Mus musculus Nudt7 (Peroxisomal coenzyme A diphosphatase NUDT7)

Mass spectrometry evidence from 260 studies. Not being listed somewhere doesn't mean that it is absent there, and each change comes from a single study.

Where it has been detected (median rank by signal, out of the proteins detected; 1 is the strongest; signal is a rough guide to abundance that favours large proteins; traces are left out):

  primary hepatocytes | rank 190 of 4900 (2 studies, 55 to 330)
  hepatocytes | rank 210 of 3900 (5 studies, 120 to 400)
  liver | rank 410 of 4400 (98 studies, middle half 210 to 810)
  gonadal adipose tissue | rank 770 of 6400 (1 study)
  oocytes and preimplantation embryos | rank 640 of 2600 (1 study)
  gonadal white adipocytes | rank 1100 of 7600 (1 study)
  epididymal white adipose tissue | rank 1000 of 5500 (4 studies, 910 to 2100)
  subcutaneous white adipose tissue | rank 1200 of 6100 (3 studies, 870 to 1600)
  brain endothelial cells | rank 1100 of 5500 (3 studies, 530 to 3100)
  liver-recruited macrophages | rank 1100 of 4600 (1 study)
  skeletal muscle fibers | rank 710 of 1800 (1 study)
  visceral adipose tissue | rank 1700 of 8700 (1 study)
  MII oocytes | rank 1300 of 5200 (3 studies, 730 to 2700)
  left ventricle | rank 1400 of 4900 (4 studies, 1100 to 2000)
  brown adipose tissue | rank 1300 of 4500 (10 studies, middle half 1200 to 1600)
  right ventricle | rank 1400 of 4800 (4 studies, 1300 to 1900)
  heart | rank 1300 of 4100 (27 studies, middle half 1000 to 1700)
  cardiomyocytes | rank 890 of 1800 (3 studies, 550 to 3000)
  late 2-cell embryo | rank 1500 of 5200 (2 studies, 660 to 2400)
  heart infarct border zone | rank 1200 of 2900 (1 study)
  full-grown oocytes | rank 1300 of 3400 (1 study)
  soleus muscle | rank 1600 of 4500 (6 studies, 1000 to 2000)
  2-cell embryo | rank 1200 of 2200 (1 study)
  late 1-cell embryo | rank 1900 of 5200 (2 studies, 860 to 3000)
  subcutaneous adipose tissue | rank 2100 of 6200 (2 studies, 1600 to 2600)
  metaphase II oocytes | rank 1100 of 1600 (1 study)
  pancreatic islets | rank 2300 of 7200 (2 studies, 1700 to 2900)
  kidney tubules | rank 2100 of 6100 (2 studies, 1900 to 2300)
  morula | rank 1900 of 4300 (2 studies, 1200 to 2600)
  oocytes | rank 1700 of 3600 (3 studies, 770 to 1700)
  4-cell embryo | rank 1800 of 3600 (2 studies, 1000 to 2500)
  jejunum | rank 2700 of 7600 (2 studies, 2700 to 2800)
  1-cell embryo | rank 1600 of 2500 (1 study)
  8-cell embryo | rank 2000 of 3900 (2 studies, 1400 to 2600)
  kidney | rank 2600 of 6200 (12 studies, middle half 2200 to 3400)
  liver sinusoidal endothelial cells | rank 2700 of 6500 (1 study)
  heart left ventricle | rank 2300 of 4600 (4 studies, 370 to 2700)
  right atrium | rank 2500 of 5500 (2 studies, 1700 to 3300)
  AML12 cells | rank 2500 of 5600 (2 studies, 2400 to 2600)
  left atrium | rank 2500 of 5300 (2 studies, 1700 to 3200)
  astrocytes | rank 2900 of 6800 (2 studies, 1900 to 3800)
  skeletal muscle | rank 2300 of 4200 (6 studies, 1300 to 4100)
  small intestine epithelium | rank 2500 of 4900 (1 study)
  muscle-tendon junction | rank 2200 of 3400 (1 study)
  blood basophils | rank 2400 of 3700 (1 study)
  muscle | rank 2400 of 3500 (1 study)
  dorsal root ganglion | rank 3600 of 7900 (3 studies, 2800 to 3800)
  diaphragm | rank 3200 of 6100 (1 study)
  adipose tissue | rank 3300 of 6500 (1 study)
  podocytes | rank 3600 of 7400 (1 study)
  mast cells | rank 3500 of 6600 (1 study)
  gastrocnemius muscle | rank 2800 of 4100 (3 studies, 1900 to 3100)
  blastocyst | rank 2800 of 4200 (1 study)
  aorta | rank 3100 of 4800 (1 study)
  hippocampus | rank 3800 of 6900 (2 studies, 3700 to 3900)
  intestine | rank 4100 of 7800 (2 studies, 3700 to 4400)
  IMG microglial cells | rank 4100 of 8100 (1 study)
  cerebral cortex | rank 3900 of 7100 (2 studies, 3800 to 4000)
  small intestine | rank 3600 of 6000 (2 studies, 3500 to 3800)
  cerebellum | rank 3700 of 6000 (2 studies, 3300 to 4100)
  lung | rank 4300 of 8200 (4 studies, 3100 to 5500)
  ovary | rank 4000 of 6900 (2 studies, 3600 to 4400)
  brain | rank 3900 of 6600 (5 studies, 2700 to 6500)
  embryonic fibroblasts | rank 4300 of 7900 (2 studies, 3900 to 4700)
  sciatic nerve | rank 3900 of 6400 (3 studies, 2100 to 4100)
  thymus | rank 4500 of 7900 (2 studies, 3600 to 5400)
  glomeruli | rank 5000 of 9700 (1 study)
  BV-2 cells | rank 4700 of 8100 (1 study)
  lung fibroblasts | rank 4500 of 7100 (1 study)
  colon | rank 5200 of 9400 (2 studies, 5000 to 5400)
  glomerulus | rank 4600 of 7200 (2 studies, 4200 to 4900)
  spleen | rank 4900 of 8400 (2 studies, 4300 to 5600)
  MIN6 cells | rank 4900 of 8300 (1 study)
  CD8+ T cells | rank 4800 of 7800 (2 studies, 4400 to 5200)
  intestinal epithelial cells | rank 4600 of 7300 (1 study)
  microglia | rank 4600 of 7000 (3 studies, 2100 to 4900)
  bone marrow-derived macrophages | rank 4800 of 7200 (2 studies, 4200 to 5400)
  hippocampal neurons | rank 5200 of 8000 (1 study)
  mammary xenograft tumor (Homo sapiens with Mus musculus) | rank 5600 of 8100 (1 study)
  testis | rank 5700 of 8400 (3 studies, 4900 to 6200)
  blood progenitor cells | rank 5800 of 8300 (1 study)

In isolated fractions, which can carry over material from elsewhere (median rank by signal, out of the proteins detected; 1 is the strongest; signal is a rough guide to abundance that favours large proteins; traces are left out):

  liver, mitochondria | rank 130 of 1600 (7 studies, 18 to 160)
  liver, nuclear extract | rank 380 of 6500 (1 study)
  liver, cytoplasm | rank 480 of 6600 (1 study)
  primary hepatocytes, culture medium | rank 420 of 2900 (1 study)
  gonadal white adipocytes, culture medium | rank 680 of 6900 (1 study)
  liver, post-nuclear supernatant | rank 520 of 3800 (1 study)
  liver, membranes | rank 500 of 3500 (1 study)
  heart, mitochondria | rank 430 of 1700 (1 study)
  brown adipose tissue, mitochondria | rank 1000 of 4300 (1 study)
  bone marrow, membranes | rank 1800 of 8500 (1 study)
  kidney, nuclear extract | rank 1800 of 7200 (1 study)
  heart left ventricle, soluble fraction | rank 1600 of 5500 (1 study)
  hippocampus, synaptosomes | rank 2300 of 8100 (1 study)

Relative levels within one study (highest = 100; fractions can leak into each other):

  right ventricle 100, left ventricle 90, right atrium 33, left atrium 33
  liver 100, skeletal muscle 30, cerebellum 28, lung 28, down to kidney 18
  liver 100, kidney 9, brain 6
  8-cell embryo 100, morula 97, late 2-cell embryo 90, 4-cell embryo 87, down to blastocyst 27
  liver 100, kidney 13, brain 11
  liver 100, gonadal adipose tissue 32, subcutaneous white adipose tissue 19, heart 18, down to large intestine 1

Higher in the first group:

  adipocyte-derived extracellular vesicles from epididymal white adipose tissue of male C57BL/6J mice, isolated by ultracentrifugation | obese vs lean mice, ultracentrifugation-isolated AdEVs | 4.7-fold (n=4)
  B cells purified from lymph nodes of adult C57BL/6 mice | anti-IgM + anti-CD40 + IL-4 (40 h) vs naive | 2.1-fold (n=3)
  B cells purified from lymph nodes of adult C57BL/6 mice | anti-IgM + IL-4 (40 h) vs naive | 2.1-fold (n=3)
  biceps femoris muscle of young mice | voluntary wheel running vs sedentary, female mice at ZT4 | 1.8-fold (n=3)
  brain of C57BL/6J mice | 4 weeks vs 1 week of age | 1.8-fold (n=9)
  brown adipose tissue of mice | Emc3 knockout vs floxed control | 2.1-fold (n=3)
  gastrocnemius muscle of adult male mice | fish-oil omega-3 diet vs control high-fat diet, in muscle-specific Taz knockout | 1.8-fold (n=5)
  heart tissue of mice | heterozygous Chchd10 mutant knock-in vs wild type | 1.3-fold (n=4)
  heart tissue of adult mice (db/m or db/db, C57BLKS/J background) | db/db diabetes vs lean db/m, both treated with AAV9-GFP | quantified only in db/db + GFP (n=4)
  kidney lysosomal fractions of mice | AEP knockout vs wild type | 3.6-fold (n=3)
  kidney of C57BL/6J mice | 4 weeks vs 1 week of age | 2.5-fold (n=10)
  left ventricle of adult mice | high-fat diet and L-NAME vs standard chow diet | 1.9-fold (n=5)
  left ventricle of adult mice | high-fat diet, L-NAME and chronic hypoxia vs standard chow diet | 1.6-fold (n=5)
  liver of male C57BL/6 mice | NPLC0393 vs no NPLC0393, both with CCl4 | 2.8-fold (n=3)
  liver of mice | HPRT1 DsiRNA lipid nanoparticles vs no lipid nanoparticles, wild type | 2.1-fold (n=3)
  liver of C57BL/6J mice | 4 weeks vs 1 week of age | 10-fold (n=10)
  livers of adult female mice after 24 h fasting | hepatocyte Tsc1 knockout vs wild type | 1.5-fold (n=4)
  liver of female Lal-/- (lysosomal acid lipase-deficient) mice | lanifibranor (30 mg/kg, 21 days) vs vehicle | 3.1-fold (n=4)
  oocytes isolated from mouse ovaries | postnatal day 5 vs day 2 | 14-fold (n=6)
  oocytes isolated from mouse ovaries | postnatal day 15 vs day 10 | 1.7-fold (n=6)
  pancreas of mice | cerulein-induced acute pancreatitis vs sham | 1.8-fold (n=6)
  pancreatic islets of female mice | beta-cell Vps41 knockout vs floxed control | 1.8-fold (n=3)
  conditioned medium from ex vivo cultured perigonadal adipose tissue of adult male C57BL/6J mice | overfeeding-induced obesity vs ad libitum obesity | 1.6-fold (n=5)
  quadriceps muscle of young mice | voluntary wheel running vs sedentary, female mice at ZT16 | 1.7-fold (n=3)
  right ventricle of adult mice | high-fat diet and L-NAME vs standard chow diet | 1.6-fold (n=4)
  small intestinal crypts of young mice | dietary restriction vs ad libitum feeding | 1.6-fold (n=4)
  subcutaneous white adipose tissue of male C57BL/6J mice | cold (5 °C) vs thermoneutral (30 °C), 3 weeks | 3.6-fold (n=5)
  visceral white adipose tissue of adult male C57BL/6 mice | high-fat diet in low responders vs control diet | 2-fold (n=6)
  white adipose tissue of mice | 5% protein vs 20% protein diet, both high-carbohydrate, wild type | 1.7-fold (n=4)

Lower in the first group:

  blastocysts from C57BL/6J female x PWK/PhJ male mice, cultured in vitro from 8-cell embryos vs full-grown oocytes of C57BL/6J female mice | blastocyst vs full-grown oocyte | 5.5-fold (n=2)
  membrane fraction of bone marrow cells from INR leukemic mice co-cultured with bone marrow endothelial cells | Compound 27 Elovl1 inhibitor (7 days) vs vehicle | 1.8-fold (n=3)
  epididymal visceral white adipose tissue of mice | 8 weeks high-fat diet vs 8 weeks regular chow | 4.6-fold (n=5)
  epididymal visceral white adipose tissue of mice | 4 weeks high-fat diet then 4 weeks chow vs 8 weeks regular chow | 7.6-fold (n=5)
  medium conditioned for 24 h by gonadal white adipose tissue adipocytes from high-fat-diet-fed mice | medium from Atg7 knockout adipocytes vs medium from wild type adipocytes, both on high-fat diet | 2.2-fold (n=4)
  hearts of mice | AAV wild-type Rbm20 vs PBS, in wild-type mice | 1.4-fold (n=4)
  NP-40 soluble fraction of left ventricles of 14-17 week old mice | Rbm20 knockout vs wild type | 1.4-fold (n=4)
  kidney of adult mice | unilateral ureteral obstruction vs sham operation | 3.1-fold (n=5)
  mitochondria isolated from liver of adult C3H/HeJ mice | DEN-induced tumor vs saline-treated liver | 7.4-fold (n=8)
  mitochondria isolated from liver of adult C3H/HeJ mice | DEN-induced tumor vs nontumor tissue of DEN-treated mice | 3.4-fold (n=9)
  livers of 5-week-old HyD-LIR flox/flox mice | hepatocyte-specific HyD-LIR-Venus expression (Alb-Cre) vs HyD-LIR flox/flox control without Cre | 2.5-fold
  liver of C57BL/6N-background mice | Apc/Smad4 intestinal cancer cachexia vs wild-type littermates, females | 2.3-fold (n=2)
  liver of C57BL/6N-background mice | Apc/Smad4 intestinal cancer cachexia vs wild-type littermates, males | 3.8-fold (n=2)
  liver of BALB/c nude mice | SEKI melanoma xenograft cachexia vs tumour-free controls, females | 1.8-fold (n=2)
  liver of BALB/c nude mice | SEKI melanoma xenograft cachexia vs tumour-free controls, males | 3-fold (n=2)
  liver of male C57BL/6 mice | CCl4 vs olive oil control | 3.5-fold (n=3)
  liver of mice | advanced NASH (fibrotic) vs normal | 1.6-fold (n=8)
  liver of Ldlr-deficient mice | high-fat diet vs regular chow diet, 3 months | 3.1-fold (n=6)
  liver of Ldlr-deficient mice | high-fat diet vs regular chow diet, 6 months | 2.3-fold (n=6)
  liver of mice | liver-specific Lonp1 knockout vs wild type | 8-fold (n=3)
  liver of mice | old (19-21 months) vs young adult (3-4 months) | 1.5-fold (n=5)
  liver of adult male CD2F1 mice | C26 tumour-bearing cachexia vs PBS control, both vehicle-treated | 1.6-fold (n=4)
  liver of mice | long-acting glucagon analogue vs vehicle, chow diet | 2.2-fold (n=4)
  liver of mice | high-fat diet vs normal chow diet | 2-fold (n=8)
  mouse MBEC4 brain microvascular endothelial cells | low arginine vs normal arginine medium, both with DMSO | 1.7-fold (n=3)
  mouse MBEC4 brain microvascular endothelial cells | low arginine vs normal arginine medium, both with GCN2iB | 1.7-fold (n=3)
  primary hepatocytes isolated from liver of adult male C57BL/6NTac mice and 2D-cultured vs liver of adult male C57BL/6NTac mice | 24 h 2D culture of primary hepatocytes vs whole liver | 2.1-fold (n=8)
  right ventricle of mice | Pkp2 conditional knockout vs control | 1.9-fold (n=5)

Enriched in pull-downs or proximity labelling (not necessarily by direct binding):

  pull-downs from nucleoplasmic fractions of livers of wild-type mice vs pull-downs from pooled nucleoplasmic and nucleolar fractions of livers of wild-type mice | BMAL1 pull-down vs IgG, nucleoplasmic fraction at ZT20 | 2-fold (n=4)

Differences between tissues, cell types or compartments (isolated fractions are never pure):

  Mus musculus | dorsal spinal cord vs dorsal root ganglia | 1.9-fold lower (n=6)
  Mus musculus nuclear extract | kidney vs liver, ZT4 | 7-fold lower (n=3)
  Mus musculus nuclear extract | kidney vs liver, ZT7 | 10-fold lower (n=3)
  Mus musculus nuclear extract | kidney vs liver, ZT10 | 18-fold lower (n=3)
  heart tissue of mice | left atrium vs left ventricle | 2.7-fold lower (n=3)
  Mus musculus | liver vs kidney | 5.1-fold higher (n=4)
  Mus musculus | liver vs brain | 17-fold higher (n=2)
  Mus musculus | liver vs brain | 8.9-fold higher (n=2)
  Mus musculus nuclear extract | lung vs liver, ZT7 | 61-fold lower (n=3)
  Mus musculus nuclear extract | lung vs liver, ZT10 | 130-fold lower (n=3)
  heart tissue of mice | right atrium vs right ventricle | 3-fold lower (n=3)